Streptomyces coelicolor SCO3974 DUF5926 domain-containing protein

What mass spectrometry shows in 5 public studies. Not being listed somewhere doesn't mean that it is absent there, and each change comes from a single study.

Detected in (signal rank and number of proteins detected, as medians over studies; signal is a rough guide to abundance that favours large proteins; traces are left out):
  cultured cells	#670 of 1900 (4 studies, 370 to 920)

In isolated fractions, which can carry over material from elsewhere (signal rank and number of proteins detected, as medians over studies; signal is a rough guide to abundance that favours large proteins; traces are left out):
  cultured cells, 70S ribosome fraction	#58 of 390 (1 study)

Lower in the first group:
  Streptomyces coelicolor colonies grown on SFM agar | strain 9H1A vs wild type | 1.6-fold (n=3)